**Mus musculus SWISS-PROT:Q8N1N4-2 [CON196]**

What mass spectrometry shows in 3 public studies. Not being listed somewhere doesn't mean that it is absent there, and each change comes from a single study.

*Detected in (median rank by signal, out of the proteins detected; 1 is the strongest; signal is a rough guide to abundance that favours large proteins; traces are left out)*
* cerebrospinal fluid	#1000 of 1900 (1 study)
* brain endothelial cells	#3000 of 7200 (1 study)
* hippocampal neurons	#5200 of 8000 (1 study)